## CABLES1 – CDK5 and ABL1 enzyme substrate 1 in Homo sapiens

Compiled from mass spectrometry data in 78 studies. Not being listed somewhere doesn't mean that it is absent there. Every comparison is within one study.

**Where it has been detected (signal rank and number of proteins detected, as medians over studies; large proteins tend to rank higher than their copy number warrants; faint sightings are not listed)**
  CA1 region of hippocampus — #1800 of 5300 (1 study)
  hippocampus — #2100 of 5300 (1 study)
  NCI-H660 cells — #3900 of 9500 (1 study)
  iPSC-derived macrophages — #3500 of 7200 (2 studies, 3100 to 4000)
  occipital cortex — #2600 of 3800 (1 study)
  MAST109 cells — #4000 of 8700 (1 study)
  HepG2 cells — #4100 of 8900 (2 studies, 2200 to 6000)
  MelJuSo cells — #3700 of 6700 (1 study)
  Mast97 cells — #4300 of 8700 (1 study)
  endothelial colony forming cells — #4400 of 8300 (1 study)
  KM12 cells — #4000 of 6700 (1 study)
  temporal cortex — #3600 of 5300 (1 study)
  SH-SY5Y cells — #4700 of 9000 (2 studies, 4400 to 4900)
  JJN-3 cells — #4600 of 8400 (1 study)
  KCNR cells — #4700 of 8700 (1 study)
  MCF-7 cells — #4500 of 7400 (3 studies, 1300 to 4800)
  MM.1S cells — #4500 of 7000 (3 studies, 4300 to 4600)
  EA.hy926 cells — #4800 of 7900 (2 studies, 4700 to 4900)
  iPSC-derived cardiomyocytes — #5700 of 11000 (1 study)
  NCI-H929 cells — #5100 of 8500 (1 study)
  A549 cells — #4900 of 7900 (5 studies, 4200 to 6600)
  PANC-1 cells — #5100 of 8400 (1 study)
  valve interstitial cells — #4900 of 7600 (1 study)
  RC-K8 cells — #5100 of 7800 (1 study)
  HEK293T cells — #4900 of 7200 (5 studies, 3400 to 5200)
  melanoma cells — #5100 of 7400 (1 study)
  PC-3 cells — #5600 of 9000 (1 study)
  colon organoids — #5200 of 7500 (1 study)
  SK-MEL-28 cells — #6300 of 11000 (1 study)
  HEK293 cells — #5500 of 8100 (5 studies, 2600 to 6500)
  HEK293 Flp-In cells — #5700 of 8400 (1 study)
  prefrontal cortex — #5800 of 8500 (1 study)
  LS180 cells — #6600 of 11000 (1 study)
  kidney endothelial cells — #5900 of 8500 (1 study)
  HUVEC — #6100 of 8900 (2 studies, 5900 to 6300)
  HT-29 cells — #6300 of 9400 (2 studies, 6200 to 6300)
  MDA-MB-468 cells — #7600 of 11000 (1 study)

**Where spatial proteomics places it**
  nucleus — NCI-H1975 cells

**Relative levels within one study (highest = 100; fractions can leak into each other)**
  pleura cancer cell lines 100, stomach cancer cell lines 100, soft tissue cancer cell lines 88, biliary tract cancer cell lines 79, down to haematopoietic and lymphoid cancer cell lines 48
  BE-13 cells 100, TANOUE cells 95, TMD5 cells 88, PEER cells 74, down to NALL-1 cells 10

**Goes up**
  vemurafenib (24 h) vs untreated, in human A375 melanoma cells: 2.7× (n=3)
  EBV infection (4 days) vs uninfected, in primary B cells isolated from human peripheral blood and cultured: 1.9× (n=3)
  EBV infection (7 days) vs uninfected, in primary B cells isolated from human peripheral blood and cultured: 3× (n=3)
  EBV infection (14 days) vs uninfected, in primary B cells isolated from human peripheral blood and cultured: 3× (n=3)
  EBV infection (28 days) vs uninfected, in primary B cells isolated from human peripheral blood and cultured: 3.1× (n=3)
  EZH2 inhibitor vs DMSO, in human OCI-Ly18 diffuse large B cell lymphoma cells: 2.2× (n=4)
  DOT1L inhibitor plus EZH2 inhibitor vs DMSO, in human OCI-Ly18 diffuse large B cell lymphoma cells: 2.8× (n=4)
  rosiglitazone vs DMSO (8 days), in in vitro differentiated human SGBS adipocytes: 2× (n=3)
  10 µM TBBPS vs DMSO (8 days), in in vitro differentiated human SGBS adipocytes: 1.9× (n=4)
  10 µM TCBPS vs DMSO (8 days), in in vitro differentiated human SGBS adipocytes: 2.1× (n=4)

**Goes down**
  development group (neonates and infants) vs children and adults, in brain microvessels isolated from post-mortem human cortex: 2.2× (n=10)
  covalent PIN1 inhibitor CL41 vs DMSO, in cultured human cells: 1.4× (n=2)
  embryoid bodies vs iPSCs, in embryoid bodies differentiated from human hi12 iPSCs vs human hi12 induced pluripotent stem cells: 1.7× (n=3)
  gefitinib-resistant HCC827/GR vs parental HCC827, in human HCC827 lung adenocarcinoma cells: 1.5× (n=3)
  hypoxia (1% O2, 1 week) vs normoxia (21% O2), in human HEK293 wild-type cells: 1.6× (n=3)
  MG132 vs DMSO in complete medium, in human HEK293T cells: 1.9× (n=4)
  MG132 vs DMSO in cysteine-free medium, in human HEK293T cells: 1.7× (n=4)
  iPSC 201B7 vs parental dermal fibroblasts, in human induced pluripotent stem cells 201B7 vs human dermal fibroblasts HDF1388 in culture: 2.2× (n=3)
  LNCaP prostate cancer cells vs benign RWPE-1 cells, both in MEM, in human LNCaP prostate cancer cells vs human RWPE-1 benign prostate epithelial cells: 1.8× (n=3)
  tamoxifen-resistant (TAMR) vs parental, both serum-starved and unstimulated, in human MCF7 breast cancer cells: 2.1× (n=3)
  doxycycline-induced CDS2 knockout vs DMSO vehicle, in human OMM2.5 uveal melanoma cells expressing Cas9 with a doxycycline-inducible CDS2 sgRNA: 1.5× (n=3)
  hypoxia vs normoxia, both at pH 7.4, in human SW1222 colorectal cancer cells: 2.6× (n=3)
  1 nM R1881 for 14 h vs DMSO, in human VCaP prostate cancer cells after 2 days in hormone-deprived medium: 1.6× (n=3)
  1 nM R1881 for 28 h vs DMSO, in human VCaP prostate cancer cells after 2 days in hormone-deprived medium: 1.5× (n=3)

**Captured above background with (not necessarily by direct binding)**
  biotinylated glycoproteins vs non-biotinylated background, parental cells, in cell surface of human 293T cells: quantified only in PAR surface (n=4)
  biotinylated glycoproteins vs non-biotinylated background, TECPR2 mutant cells, in cell surface of human 293T cells: quantified only in MUT surface (n=4)
  PSMC2-BirA* pull-down vs BirA* alone, in streptavidin pull-downs from human HEK293T (Flp-In T-REx 293) cells with tetracycline-induced expression of the biotin ligase BirA*, grown with biotin: 6.4× (n=4)
  EPHA2-BirA*-FLAG BioID vs YFP-BirA*-FLAG control, in streptavidin pull-downs from human HEK293 T-REx cells expressing BirA*-FLAG fusions, induced with tetracycline and treated with biotin: quantified only in EPHA2 BioID (n=3)

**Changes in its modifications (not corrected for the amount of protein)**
  S109 phosphorylation (Q8TDN4): 30 min anti-IgM stimulation vs unstimulated, both with DMSO solvent, in human BL-2 Burkitt lymphoma cells: 1.9× higher (n=2)
  S168 phosphorylation (Q8TDN4): HBSS starvation (1 h) vs fed DMEM, in human A549 cells: 1.9× lower (n=6)
  S168 phosphorylation (Q8TDN4): 30 min anti-IgM stimulation vs unstimulated, both with DMSO solvent, in human BL-2 Burkitt lymphoma cells: 1.5× lower (n=2)
  S168 phosphorylation (Q8TDN4): 10% serum (10 min) vs untreated, in human cardiac myocytes (HCM) in culture: 1.8× lower (n=4)
  S168 phosphorylation (Q8TDN4): 10% serum (10 min) vs untreated, in human ML-1 cells: 1.7× lower (n=4)
  S168 phosphorylation (Q8TDN4): DYRK1B-SFB overexpression (doxycycline, 36 h) vs DYRK1B control line, in human RPE1 epithelial cells: 2.5× higher (n=2)
  S168 phosphorylation (Q8TDN4): 1 day vs 0 min of differentiation, in human pluripotent stem cells differentiating into cerebral organoids: 1.4× lower (n=4)
  S168 phosphorylation (Q8TDN4): 4 days vs 0 min of differentiation, in human pluripotent stem cells differentiating into cerebral organoids: 2.7× lower (n=4)
  S168 phosphorylation (Q8TDN4): 8 days vs 0 min of differentiation, in human pluripotent stem cells differentiating into cerebral organoids: 2.6× lower (n=4)
  S242 phosphorylation (Q8TDN4): 10% serum (10 min) vs untreated, in human DLD-1 cells: 3× higher (n=4)
  S242 phosphorylation (Q8TDN4): 10% serum (10 min) vs untreated, in human HaCaT cells: 4.2× higher (n=4)
  S287 phosphorylation (Q8TDN4): Salmonella infection for 2 h vs 30 min, in human HCT116 cells: 1.6× lower (n=3)
  S290 phosphorylation (Q8TDN4): CRP-XL (10 µg/ml, 5 min) vs resting, in washed blood platelets from healthy adult volunteers: 2.2× higher (n=5)
  S290 phosphorylation (Q8TDN4): brigatinib (2.5 µM, 1 h) vs untreated, in human OVCAR-8 ovarian cancer cells: 1.6× lower (n=3)
  S290 phosphorylation (Q8TDN4): vvDD-IL2 vaccinia virus infection vs mock, in human PANC-1 pancreatic carcinoma cells: 1.6× lower (n=4)
  S291 phosphorylation (Q8TDN4): 30 min anti-IgM stimulation vs unstimulated, both with DMSO solvent, in human BL-2 Burkitt lymphoma cells: 2.3× lower (n=2)
  S291 phosphorylation (Q8TDN4): CRP-XL (10 µg/ml, 5 min) vs resting, in washed blood platelets from healthy adult volunteers: 2.8× higher (n=5)
  S291 phosphorylation (Q8TDN4): bFGF (50 ng/ml, 5 min) vs PBS, both with Prostetin pretreatment, in human D425 medulloblastoma cells: 1.3× lower (n=3)
  S291 phosphorylation (Q8TDN4): 10% serum (10 min) vs untreated, in human DLD-1 cells: 290× lower (n=4)
  S291 phosphorylation (Q8TDN4): 2 µM rosiglitazone vs solvent control, in differentiated human SGBS adipocytes at day 12: 5.9× higher (n=4)
  S291 phosphorylation (Q8TDN4): 4 days vs 0 min of differentiation, in human pluripotent stem cells differentiating into cerebral organoids: 1.8× lower (n=4)
  S291 phosphorylation (Q8TDN4): 8 days vs 0 min of differentiation, in human pluripotent stem cells differentiating into cerebral organoids: 1.7× lower (n=4)
  S311 phosphorylation (Q8TDN4): 10% serum (10 min) vs untreated, in human HaCaT cells: 4.1× higher (n=4)
  S311 phosphorylation (Q8TDN4): 10% serum (10 min) vs untreated, in human ML-1 cells: 2.2× higher (n=4)
  S311 phosphorylation (Q8TDN4): vvDD-IL2 vaccinia virus infection vs mock, in human PANC-1 pancreatic carcinoma cells: 1.6× lower (n=4)
  S311 and/or S313 phosphorylation (Q8TDN4): CT45 siRNA vs control siRNA, carboplatin, in human 59M ovarian cancer cells: 1.5× higher (n=4)
  S311 and/or S313 phosphorylation (Q8TDN4): cisplatin for 24 h vs untreated, V5-CT45 cells, in human OVCAR5 ovarian cancer cells: quantified only in CT45 cisplatin 24h (n=4)
  S313 phosphorylation (Q8TDN4): 4 days vs 0 min of differentiation, in human pluripotent stem cells differentiating into cerebral organoids: 2.2× lower (n=4)
  S313 phosphorylation (Q8TDN4): 8 days vs 0 min of differentiation, in human pluripotent stem cells differentiating into cerebral organoids: 2.5× lower (n=4)
  S346 phosphorylation (Q8TDN4): 30 min anti-IgM stimulation vs unstimulated, both with DMSO solvent, in human BL-2 Burkitt lymphoma cells: 2.2× higher (n=2)
  S373 phosphorylation (Q8TDN4): ZNF217 knockout vs wild type, in human RC-K8 lymphoma cell clones: 2.5× lower (n=4)
  S373 phosphorylation (Q8TDN4): DYRK1B-SFB overexpression (doxycycline, 36 h) vs DYRK1B control line, in human RPE1 epithelial cells: 1.6× higher (n=2)
  S418 phosphorylation (Q8TDN4): 30 min anti-IgM stimulation vs unstimulated, both with DMSO solvent, in human BL-2 Burkitt lymphoma cells: 1.4× higher (n=2)
  S418 phosphorylation (Q8TDN4): 10% serum (10 min) vs untreated, in human cardiac myocytes (HCM) in culture: 22× higher (n=4)
  S418 phosphorylation (Q8TDN4): 10% serum (10 min) vs untreated, in human DLD-1 cells: 6.8× higher (n=4)
  S73 phosphorylation (Q8TDN4): 10% serum (10 min) vs untreated, in human BT-474 cells: 5.8× lower (n=4)
  S73 phosphorylation (Q8TDN4): 10% serum (10 min) vs untreated, in human cardiac myocytes (HCM) in culture: 5.9× lower (n=4)
  S73 phosphorylation (Q8TDN4): 10% serum (10 min) vs untreated, in human DLD-1 cells: 38× lower (n=4)
  S73 phosphorylation (Q8TDN4): 10% serum (10 min) vs untreated, in human HaCaT cells: 16× lower (n=4)
  S73 phosphorylation (Q8TDN4): 10% serum (10 min) vs untreated, in human HepG2 cells: 1.9× lower (n=4)
  S73 phosphorylation (Q8TDN4): 10% serum (10 min) vs untreated, in human ML-1 cells: 6.7× lower (n=4)
  T415 phosphorylation (Q8TDN4): 30 min anti-IgM stimulation vs unstimulated, both with DMSO solvent, in human BL-2 Burkitt lymphoma cells: 1.3× higher (n=2)
  T415 phosphorylation (Q8TDN4): CRP-XL (10 µg/ml, 5 min) vs resting, in washed blood platelets from healthy adult volunteers: 2.2× higher (n=5)
  T415 phosphorylation (Q8TDN4): 10% serum (10 min) vs untreated, in human DLD-1 cells: 1.5× higher (n=4)
  T415 phosphorylation (Q8TDN4): 10% serum (10 min) vs untreated, in human HaCaT cells: 3.1× higher (n=4)
  T415 phosphorylation (Q8TDN4): glucagon vs vehicle, in human hepatocellular carcinoma cells, phosphopeptide-enriched: 7.1× higher (n=4)
  T415 phosphorylation (Q8TDN4): 10% serum (10 min) vs untreated, in human HepG2 cells: 2.1× higher (n=4)
  T415 phosphorylation (Q8TDN4): 10% serum (10 min) vs untreated, in human MIA PaCa-2 cells: 3× higher (n=4)
  T415 phosphorylation (Q8TDN4): differentiated adipocytes (solvent) vs preadipocytes, in differentiated human SGBS adipocytes at day 12 vs human SGBS preadipocytes: quantified only in solvent (n=4)